Plasma membrane-enriched proteome of human SH-SY5Y neuroblastoma cells (rows 1–328 of 4605)

SH-SY5Y is a widely used human neuroblastoma cell line, subcloned from SK-N-SH, with adrenergic, neuron-like features. Cells were homogenized, and a membrane fraction was collected by ultracentrifugation and then floated on a sucrose step gradient to enrich plasma membrane before tryptic digestion and label-free mass spectrometry. The aim was to catalogue surface proteins that could serve as immunotherapy targets in neuroblastoma.

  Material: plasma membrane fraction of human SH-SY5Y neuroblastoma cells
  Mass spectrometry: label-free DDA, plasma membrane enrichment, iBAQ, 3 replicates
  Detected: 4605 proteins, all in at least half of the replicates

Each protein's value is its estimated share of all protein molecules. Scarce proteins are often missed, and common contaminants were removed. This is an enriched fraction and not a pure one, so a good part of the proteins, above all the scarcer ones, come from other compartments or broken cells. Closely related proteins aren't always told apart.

rank	gene	description	abundance (%)	detected_in
1	H4C1	Histone H4	1.8	3/3
2	ACTG1	Actin, cytoplasmic 2	1.7	3/3
3	GNB1	Guanine nucleotide-binding protein G(I)/G(S)/G(T) subunit beta-1	1.3	3/3
4	TUBA1B	Tubulin alpha-1B chain	1.2	3/3
5	H2AC7/H2AC14/H2AC12/…	Histone H2A type 1-D	0.9	3/3
6	LGALS1	Galectin-1	0.88	3/3
7	H2BC14/H2BC15/H2BC9/…	Histone H2B type 1-M	0.77	3/3
8	TUBB2B	Tubulin beta-2B chain	0.74	3/3
9	GNG5	Guanine nucleotide-binding protein G(I)/G(S)/G(O) subunit gamma-5	0.66	3/3
10	CFL1	Cofilin-1	0.65	3/3
11	HSP90B1	Endoplasmin	0.65	3/3
12	GAPDH	Glyceraldehyde-3-phosphate dehydrogenase	0.64	3/3
13	HSPA5	Endoplasmic reticulum chaperone BiP	0.63	3/3
14	PDIA3	Protein disulfide-isomerase A3	0.61	3/3
15	GNG4	Guanine nucleotide-binding protein G(I)/G(S)/G(O) subunit gamma-4	0.6	3/3
16	PPIB	Peptidyl-prolyl cis-trans isomerase B	0.58	3/3
17	CALR	Calreticulin	0.58	3/3
18	RAB7A	Ras-related protein Rab-7a	0.57	3/3
19	GNAI2	Guanine nucleotide-binding protein G(i) subunit alpha-2	0.52	3/3
20	CALM3/CALM2/CALM1	Calmodulin-3	0.51	3/3
21	YWHAE	14-3-3 protein epsilon	0.49	3/3
22	ATP5F1B	ATP synthase F(1) complex subunit beta, mitochondrial	0.49	3/3
23	MARCKS	Myristoylated alanine-rich C-kinase substrate	0.48	3/3
24	H3C1/H3-4	Histone H3.1	0.47	3/3
25	CALU	Calumenin	0.46	3/3
26	RPS27A/UBB/UBC	Ubiquitin-ribosomal protein eS31 fusion protein	0.46	3/3
27	LAMTOR5	Ragulator complex protein LAMTOR5	0.44	3/3
28	CHCHD2/CHCHD2P9	Coiled-coil-helix-coiled-coil-helix domain-containing protein 2	0.44	3/3
29	BSG	Basigin	0.44	3/3
30	YWHAZ	14-3-3 protein zeta/delta	0.42	3/3
31	CTNNA1	Catenin alpha-1	0.41	3/3
32	GNG12	Guanine nucleotide-binding protein G(I)/G(S)/G(O) subunit gamma-12	0.41	3/3
33	RAP1B/RAP1BL	Ras-related protein Rap-1b	0.4	3/3
34	GNAS	Guanine nucleotide-binding protein G(s) subunit alpha isoforms XLas	0.4	3/3
35	CANX	Calnexin	0.4	3/3
36	PHB1	Prohibitin 1	0.4	3/3
37	SCARB2	Lysosome membrane protein 2	0.4	3/3
38	RPL12	Large ribosomal subunit protein uL11	0.39	3/3
39	MRPL27	Large ribosomal subunit protein bL27m	0.39	3/3
40	PPIA	Peptidyl-prolyl cis-trans isomerase A	0.37	3/3
41	FLOT1	Flotillin-1	0.37	3/3
42	HSP90AB1	Heat shock protein HSP 90-beta	0.36	3/3
43	RAC1	Ras-related C3 botulinum toxin substrate 1	0.36	3/3
44	SLC25A6	ADP/ATP translocase 3	0.35	3/3
45	ATP1A1	Sodium/potassium-transporting ATPase subunit alpha-1	0.33	3/3
46	PDIA6	Protein disulfide-isomerase A6	0.33	3/3
47	SLC16A1	Monocarboxylate transporter 1	0.33	3/3
48	RPL7A	Large ribosomal subunit protein eL8	0.32	3/3
49	RPL22	Large ribosomal subunit protein eL22	0.32	3/3
50	HSPA8	Heat shock cognate 71 kDa protein	0.32	3/3
51	H1-2	Histone H1.2	0.31	3/3
52	RPLP2	Large ribosomal subunit protein P2	0.31	3/3
53	FLOT2	Flotillin-2	0.31	3/3
54	PDIA4	Protein disulfide-isomerase A4	0.31	3/3
55	SPCS1	Signal peptidase complex subunit 1	0.31	3/3
56	PHB2	Prohibitin-2	0.3	3/3
57	GNB2	Guanine nucleotide-binding protein G(I)/G(S)/G(T) subunit beta-2	0.3	3/3
58	CD81	CD81 antigen	0.3	3/3
59	LAMTOR1	Ragulator complex protein LAMTOR1	0.3	3/3
60	PRKCSH	Glucosidase 2 subunit beta	0.29	3/3
61	CNIH4	Protein cornichon homolog 4	0.29	3/3
62	P4HB	Protein disulfide-isomerase	0.29	3/3
63	CD59	CD59 glycoprotein	0.29	3/3
64	RPL18	Large ribosomal subunit protein eL18	0.28	3/3
65	ATP5F1A	ATP synthase F(1) complex subunit alpha, mitochondrial	0.27	3/3
66	RPL10A	Large ribosomal subunit protein uL1	0.27	3/3
67	RPL30	Large ribosomal subunit protein eL30	0.27	3/3
68	RAB6A	Ras-related protein Rab-6A	0.27	3/3
69	RAB10	Ras-related protein Rab-10	0.27	3/3
70	VDAC1	Non-selective voltage-gated ion channel VDAC1	0.26	3/3
71	RPLP0/RPLP0P6	Large ribosomal subunit protein uL10	0.26	3/3
72	PKM	Pyruvate kinase PKM	0.25	3/3
73	VIM	Vimentin	0.25	3/3
74	PRDX1	Peroxiredoxin-1	0.25	3/3
75	SLC25A3	Solute carrier family 25 member 3	0.25	3/3
76	VAMP3	Vesicle-associated membrane protein 3	0.25	3/3
77	EEF1A1/EEF1A1P5	Elongation factor 1-alpha 1	0.24	3/3
78	UCHL1	Ubiquitin carboxyl-terminal hydrolase isozyme L1	0.24	3/3
79	NME2/NME2P1	Nucleoside diphosphate kinase B	0.24	3/3
80	RPL7	Large ribosomal subunit protein uL30	0.24	3/3
81	SCAMP3	Secretory carrier-associated membrane protein 3	0.24	3/3
82	SLC1A5	Neutral amino acid transporter B(0)	0.24	3/3
83	CTNNB1	Catenin beta-1	0.24	3/3
84	RPL13	Large ribosomal subunit protein eL13	0.23	3/3
85	ATP2A2	Sarcoplasmic/endoplasmic reticulum calcium ATPase 2	0.23	3/3
86	SERPINH1	Serpin H1	0.23	3/3
87	TUBB	Tubulin beta chain	0.23	3/3
88	DPM3	Dolichol-phosphate mannosyltransferase subunit 3	0.23	3/3
89	GANAB	Neutral alpha-glucosidase AB	0.23	3/3
90	ALDOA	Fructose-bisphosphate aldolase A	0.23	3/3
91	RPL27	Large ribosomal subunit protein eL27	0.23	3/3
92	RAB11A	Ras-related protein Rab-11A	0.23	3/3
93	LRRC59	Leucine-rich repeat-containing protein 59	0.22	3/3
94	VDAC2	Non-selective voltage-gated ion channel VDAC2	0.21	3/3
95	CTNND1	Catenin delta-1	0.21	3/3
96	RPL4	Large ribosomal subunit protein uL4	0.21	3/3
97	RPL35	Large ribosomal subunit protein uL29	0.21	3/3
98	RPL23A	Large ribosomal subunit protein uL23	0.21	3/3
99	RALA	Ras-related protein Ral-A	0.21	3/3
100	RAB5C	Ras-related protein Rab-5C	0.21	3/3
101	GNAI3	Guanine nucleotide-binding protein G(i) subunit alpha-3	0.21	3/3
102	PSAP	Prosaposin	0.2	3/3
103	ACTC1/ACTA1/ACTG2/…	Actin, alpha cardiac muscle 1	0.2	3/3
104	BCAP31	B-cell receptor-associated protein 31	0.2	3/3
105	RPL8	Large ribosomal subunit protein uL2	0.2	3/3
106	EEF1A2	Elongation factor 1-alpha 2	0.2	3/3
107	CYB5R3	NADH-cytochrome b5 reductase 3	0.2	3/3
108	PFN1	Profilin-1	0.2	3/3
109	RPL6	Large ribosomal subunit protein eL6	0.19	3/3
110	RPL14	Large ribosomal subunit protein eL14	0.19	3/3
111	TMED10	Transmembrane emp24 domain-containing protein 10	0.19	3/3
112	RPL15	Large ribosomal subunit protein eL15	0.19	3/3
113	RAB14	Ras-related protein Rab-14	0.19	3/3
114	RPL10	Large ribosomal subunit protein uL16	0.19	3/3
115	RPS14	Small ribosomal subunit protein uS11	0.18	3/3
116	RPL19	Large ribosomal subunit protein eL19	0.18	3/3
117	SSR4	Translocon-associated protein subunit delta	0.18	3/3
118	ARL8B	ADP-ribosylation factor-like protein 8B	0.18	3/3
119	ENO1	Alpha-enolase	0.18	3/3
120	GNB4	Guanine nucleotide-binding protein subunit beta-4	0.18	3/3
121	CD99	CD99 antigen	0.18	3/3
122	RPN2	Dolichyl-diphosphooligosaccharide--protein glycosyltransferase subunit 2	0.18	3/3
123	C1QBP	Complement component 1 Q subcomponent-binding protein, mitochondrial	0.17	3/3
124	GNAQ	Guanine nucleotide-binding protein G(q) subunit alpha	0.17	3/3
125	NPM1	Nucleophosmin	0.17	3/3
126	HSP90AA1	Heat shock protein HSP 90-alpha	0.17	3/3
127	LDHB	L-lactate dehydrogenase B chain	0.17	3/3
128	RCN1	Reticulocalbin-1	0.17	3/3
129	H1-5	Histone H1.5	0.17	3/3
130	PPT1	Palmitoyl-protein thioesterase 1	0.17	3/3
131	RHOA/RHOC	Transforming protein RhoA	0.17	3/3
132	ATP1B3	Sodium/potassium-transporting ATPase subunit beta-3	0.17	3/3
133	ITGB1	Integrin beta-1	0.17	3/3
134	LAMTOR3	Ragulator complex protein LAMTOR3	0.17	3/3
135	RPN1	Dolichyl-diphosphooligosaccharide--protein glycosyltransferase subunit 1	0.17	3/3
136	RPS8	Small ribosomal subunit protein eS8	0.17	3/3
137	SCAMP1	Secretory carrier-associated membrane protein 1	0.16	3/3
138	RPL27A	Large ribosomal subunit protein uL15	0.16	3/3
139	ATP5MK	ATP synthase F(0) complex subunit k, mitochondrial	0.16	3/3
140	LMAN1	Protein ERGIC-53	0.16	3/3
141	MARCKSL1	MARCKS-related protein	0.16	3/3
142	ATP5ME	ATP synthase F(0) complex subunit e, mitochondrial	0.16	3/3
143	RPL5	Large ribosomal subunit protein uL18	0.16	3/3
144	HRAS	GTPase HRas	0.16	3/3
145	ATP6V1E1	V-type proton ATPase subunit E 1	0.16	3/3
146	ATP6V1G1	V-type proton ATPase subunit G 1	0.16	3/3
147	RPL23	Large ribosomal subunit protein uL14	0.16	3/3
148	RAB35	Ras-related protein Rab-35	0.16	3/3
149	ATP6V1A	V-type proton ATPase catalytic subunit A	0.16	3/3
150	HSPB1	Heat shock protein beta-1	0.15	3/3
151	RHOG	Rho-related GTP-binding protein RhoG	0.15	3/3
152	HNRNPA2B1	Heterogeneous nuclear ribonucleoproteins A2/B1	0.15	3/3
153	YWHAG	14-3-3 protein gamma	0.15	3/3
154	RPLP1	Large ribosomal subunit protein P1	0.15	3/3
155	TMED2	Transmembrane emp24 domain-containing protein 2	0.15	3/3
156	DAD1	Dolichyl-diphosphooligosaccharide--protein glycosyltransferase subunit DAD1	0.15	3/3
157	RAB2A	Ras-related protein Rab-2A	0.15	3/3
158	RPL18A	Large ribosomal subunit protein eL20	0.15	3/3
159	DBH	Dopamine beta-hydroxylase	0.15	3/3
160	ATP5PF	ATP synthase peripheral stalk subunit F6, mitochondrial	0.15	3/3
161	LAMP1	Lysosome-associated membrane glycoprotein 1	0.15	3/3
162	TUBB4B	Tubulin beta-4B chain	0.15	3/3
163	RPS13	Small ribosomal subunit protein uS15	0.15	3/3
164	GNG2	Guanine nucleotide-binding protein G(I)/G(S)/G(O) subunit gamma-2	0.14	3/3
165	LAMTOR2	Ragulator complex protein LAMTOR2	0.14	3/3
166	CKAP4	Cytoskeleton-associated protein 4	0.14	3/3
167	RPL9	Large ribosomal subunit protein uL6	0.14	3/3
168	ARL6IP5	PRA1 family protein 3	0.14	3/3
169	SUMO2	Small ubiquitin-related modifier 2	0.14	3/3
170	EIF4A1	Eukaryotic initiation factor 4A-I	0.14	3/3
171	RPS9	Small ribosomal subunit protein uS4	0.14	3/3
172	GNA13	Guanine nucleotide-binding protein subunit alpha-13	0.14	3/3
173	ATP6V1B2	V-type proton ATPase subunit B, brain isoform	0.14	3/3
174	YWHAQ	14-3-3 protein theta	0.13	3/3
175	CYB5A	Cytochrome b5	0.13	3/3
176	RPS18	Small ribosomal subunit protein uS13	0.13	3/3
177	HMGB1/HMGB1P1	High mobility group protein B1	0.13	3/3
178	RAB1A	Ras-related protein Rab-1A	0.13	3/3
179	GSTP1	Glutathione S-transferase P	0.13	3/3
180	HNRNPA1	Heterogeneous nuclear ribonucleoprotein A1	0.13	3/3
181	RPL3	Large ribosomal subunit protein uL3	0.13	3/3
182	PTMA	Prothymosin alpha	0.13	3/3
183	ATP5PO	ATP synthase peripheral stalk subunit OSCP, mitochondrial	0.13	3/3
184	RPL17	Large ribosomal subunit protein uL22	0.13	3/3
185	DLK1	Protein delta homolog 1	0.13	3/3
186	SURF4	Surfeit locus protein 4	0.13	3/3
187	SLC2A1	Solute carrier family 2, facilitated glucose transporter member 1	0.13	3/3
188	CDH2	Cadherin-2	0.12	3/3
189	HSPD1	60 kDa heat shock protein, mitochondrial	0.12	3/3
190	RPL21	Large ribosomal subunit protein eL21	0.12	3/3
191	TMEM33	Transmembrane protein 33	0.12	3/3
192	PRDX2	Peroxiredoxin-2	0.12	3/3
193	RPL29	Large ribosomal subunit protein eL29	0.12	3/3
194	EEF2	Elongation factor 2	0.12	3/3
195	RAB2B	Ras-related protein Rab-2B	0.12	3/3
196	ERP29	Endoplasmic reticulum resident protein 29	0.12	3/3
197	RALB	Ras-related protein Ral-B	0.12	3/3
198	RPS27	Small ribosomal subunit protein eS27	0.12	3/3
199	RPL11	Large ribosomal subunit protein uL5	0.12	3/3
200	CTSD	Cathepsin D	0.12	3/3
201	VAPB	Vesicle-associated membrane protein-associated protein B/C	0.12	3/3
202	VAPA	Vesicle-associated membrane protein-associated protein A	0.12	3/3
203	RPL31	Large ribosomal subunit protein eL31	0.11	3/3
204	SFXN1	Sideroflexin-1	0.11	3/3
205	LDHA	L-lactate dehydrogenase A chain	0.11	3/3
206	SEC61B	Protein transport protein Sec61 subunit beta	0.11	3/3
207	ATP6V1F	V-type proton ATPase subunit F	0.11	3/3
208	CDC42	Cell division control protein 42 homolog	0.11	3/3
209	LAMTOR4	Ragulator complex protein LAMTOR4	0.11	3/3
210	MYO1B	Unconventional myosin-Ib	0.11	3/3
211	JUP	Junction plakoglobin	0.11	3/3
212	RCN2	Reticulocalbin-2	0.11	3/3
213	STMN1	Stathmin	0.11	3/3
214	RPS20	Small ribosomal subunit protein uS10	0.11	3/3
215	DNAJC5	DnaJ homolog subfamily C member 5	0.11	3/3
216	NUCB1	Nucleobindin-1	0.11	3/3
217	SEC22B	Vesicle-trafficking protein SEC22b	0.11	3/3
218	RPS25	Small ribosomal subunit protein eS25	0.11	3/3
219	ARHGDIA	Rho GDP-dissociation inhibitor 1	0.11	3/3
220	SNAP23	Synaptosomal-associated protein 23	0.11	3/3
221	STX7	Syntaxin-7	0.1	3/3
222	RPL24	Large ribosomal subunit protein eL24	0.1	3/3
223	RPL36A	Large ribosomal subunit protein eL42	0.1	3/3
224	RPS15A	Small ribosomal subunit protein uS8	0.1	3/3
225	RPS4X	Small ribosomal subunit protein eS4, X isoform	0.1	3/3
226	RPS19	Small ribosomal subunit protein eS19	0.1	3/3
227	RFTN1	Raftlin	0.1	3/3
228	MT-ATP6	ATP synthase F(0) complex subunit a	0.1	3/3
229	PHGDH	D-3-phosphoglycerate dehydrogenase	0.1	3/3
230	RPS11	Small ribosomal subunit protein uS17	0.1	3/3
231	CD63	CD63 antigen	0.1	3/3
232	ATP6V0D1	V-type proton ATPase subunit d 1	0.1	3/3
233	EIF5A/EIF5AL1	Eukaryotic translation initiation factor 5A-1	0.1	3/3
234	PGK1	Phosphoglycerate kinase 1	0.1	3/3
235	SLC3A2	Amino acid transporter heavy chain SLC3A2	0.1	3/3
236	RPL28	Large ribosomal subunit protein eL28	0.1	3/3
237	TPM4	Tropomyosin alpha-4 chain	0.099	3/3
238	GAP43	Neuromodulin	0.099	3/3
239	RAN	GTP-binding nuclear protein Ran	0.098	3/3
240	TMED9	Transmembrane emp24 domain-containing protein 9	0.098	3/3
241	MYL12A/MYL12B/MYL9	Myosin regulatory light chain 12A	0.097	3/3
242	STOML2	Stomatin-like protein 2, mitochondrial	0.097	3/3
243	PGAM1	Phosphoglycerate mutase 1	0.097	3/3
244	RPL36	Large ribosomal subunit protein eL36	0.097	3/3
245	COX7A2	Cytochrome c oxidase subunit 7A2, mitochondrial	0.096	3/3
246	RPS3	Small ribosomal subunit protein uS3	0.096	3/3
247	LMAN2	Vesicular integral-membrane protein VIP36	0.096	3/3
248	ISLR	Immunoglobulin superfamily containing leucine-rich repeat protein	0.096	3/3
249	PTK7	Inactive tyrosine-protein kinase 7	0.095	3/3
250	CNIH1	Protein cornichon homolog 1	0.094	3/3
251	COX4I1	Cytochrome c oxidase subunit 4 isoform 1, mitochondrial	0.094	3/3
252	TFRC	Transferrin receptor protein 1	0.094	3/3
253	RPL35A	Large ribosomal subunit protein eL33	0.094	3/3
254	RPL34	Large ribosomal subunit protein eL34	0.094	3/3
255	PRAF2	PRA1 family protein 2	0.093	3/3
256	GNG10	Guanine nucleotide-binding protein G(I)/G(S)/G(O) subunit gamma-10	0.093	3/3
257	MDH2	Malate dehydrogenase, mitochondrial	0.093	3/3
258	ROMO1	Reactive oxygen species modulator 1	0.092	3/3
259	SRP9	Signal recognition particle 9 kDa protein	0.092	3/3
260	RPL26L1	Ribosomal protein uL24-like	0.092	3/3
261	TM9SF2	Transmembrane 9 superfamily member 2	0.091	3/3
262	PTRH2	Peptidyl-tRNA hydrolase 2, mitochondrial	0.091	3/3
263	RPS5	Small ribosomal subunit protein uS7	0.091	3/3
264	GLIPR2	Golgi-associated plant pathogenesis-related protein 1	0.091	3/3
265	YBX1	Y-box-binding protein 1	0.091	3/3
266	MANF	Mesencephalic astrocyte-derived neurotrophic factor	0.09	3/3
267	XPR1	Solute carrier family 53 member 1	0.09	3/3
268	RPS2	Small ribosomal subunit protein uS5	0.09	3/3
269	STX12	Syntaxin-12	0.09	3/3
270	COMT	Catechol O-methyltransferase	0.089	3/3
271	RPL32	Large ribosomal subunit protein eL32	0.089	3/3
272	RPL13A	Large ribosomal subunit protein uL13	0.088	3/3
273	TM9SF3	Transmembrane 9 superfamily member 3	0.088	3/3
274	TMED7	Transmembrane emp24 domain-containing protein 7	0.088	3/3
275	ATP5MG	ATP synthase F(0) complex subunit g, mitochondrial	0.088	3/3
276	MCFD2	Multiple coagulation factor deficiency protein 2	0.088	3/3
277	IMMT	MICOS complex subunit MIC60	0.087	3/3
278	HNRNPK	Heterogeneous nuclear ribonucleoprotein K	0.086	3/3
279	TTYH3	Protein tweety homolog 3	0.086	3/3
280	PEBP1	Phosphatidylethanolamine-binding protein 1	0.086	3/3
281	RPS28	Small ribosomal subunit protein eS28	0.086	3/3
282	ATP5PB	ATP synthase peripheral stalk subunit b, mitochondrial	0.085	3/3
283	TMED4	Transmembrane emp24 domain-containing protein 4	0.085	3/3
284	SET	Protein SET	0.084	3/3
285	RANBP1	Ran-specific GTPase-activating protein	0.084	3/3
286	ATP5PD	ATP synthase peripheral stalk subunit d, mitochondrial	0.084	3/3
287	CD9	CD9 antigen	0.084	3/3
288	LYN	Tyrosine-protein kinase Lyn	0.083	3/3
289	PLD3	5'-3' exonuclease PLD3	0.082	3/3
290	CYB5B	Cytochrome b5 type B	0.082	3/3
291	RPS7	Small ribosomal subunit protein eS7	0.082	3/3
292	RTN4	Reticulon-4	0.082	3/3
293	SLC7A5	Large neutral amino acids transporter small subunit 1	0.082	3/3
294	PGRMC1	Membrane-associated progesterone receptor component 1	0.082	3/3
295	H3-3A	Histone H3.3	0.081	2/3
296	ALYREF	THO complex subunit 4	0.081	3/3
297	MXRA7	Matrix-remodeling-associated protein 7	0.081	3/3
298	ATP5F1C	ATP synthase F(1) complex subunit gamma, mitochondrial	0.081	3/3
299	PGAM5	Serine/threonine-protein phosphatase PGAM5, mitochondrial	0.081	3/3
300	ATP6V0A1	V-type proton ATPase 116 kDa subunit a 1	0.08	3/3
301	MT-ATP8	ATP synthase F(0) complex subunit 8	0.08	3/3
302	MPDU1	Mannose-P-dolichol utilization defect 1 protein	0.08	3/3
303	FAM162A	Protein FAM162A	0.079	3/3
304	GNAI1	Guanine nucleotide-binding protein G(i) subunit alpha-1	0.079	3/3
305	NCL	Nucleolin	0.078	3/3
306	TOMM70	Mitochondrial import receptor subunit TOM70	0.078	3/3
307	GNG11	Guanine nucleotide-binding protein G(I)/G(S)/G(O) subunit gamma-11	0.077	3/3
308	ZMPSTE24	CAAX prenyl protease 1 homolog	0.077	3/3
309	CHCHD3	MICOS complex subunit MIC19	0.077	3/3
310	FSCN1	Fascin	0.076	3/3
311	APMAP	Adipocyte plasma membrane-associated protein	0.076	3/3
312	SDCBP	Syntenin-1	0.075	3/3
313	VAMP7	Vesicle-associated membrane protein 7	0.075	3/3
314	PPP1CA	Serine/threonine-protein phosphatase PP1-alpha catalytic subunit	0.075	3/3
315	TMSB10/TMSB4Y	Thymosin beta-10	0.075	3/3
316	NME1	Nucleoside diphosphate kinase A	0.074	3/3
317	RPS6	Small ribosomal subunit protein eS6	0.074	3/3
318	HNRNPC	Heterogeneous nuclear ribonucleoproteins C1/C2	0.074	3/3
319	PGRMC2	Membrane-associated progesterone receptor component 2	0.074	3/3
320	TOMM22	Mitochondrial import receptor subunit TOM22 homolog	0.074	3/3
321	TMEM109	Voltage-gated monoatomic cation channel TMEM109	0.073	3/3
322	ATP2B1	Plasma membrane calcium-transporting ATPase 1	0.073	3/3
323	PALM	Paralemmin-1	0.073	3/3
324	SSR3	Translocon-associated protein subunit gamma	0.073	3/3
325	HSPA1B/HSPA1A	Heat shock 70 kDa protein 1B	0.073	3/3
326	TECR	Very-long-chain enoyl-CoA reductase	0.072	3/3
327	DYNLL1	Dynein light chain 1, cytoplasmic	0.072	3/3
328	HNRNPU	Heterogeneous nuclear ribonucleoprotein U	0.072	3/3

Heterotrimeric G-protein subunits (GNB1, GNG5, GNG4, GNAI2, GNAS) rank near the top, alongside surface proteins such as basigin, the Na+/K+-ATPase alpha-1 subunit, the monocarboxylate transporter SLC16A1 and flotillin-1. Abundant ER chaperones (endoplasmin, BiP, calreticulin, PDIA3) and histones also sit high, so this is an enriched but not pure plasma membrane fraction.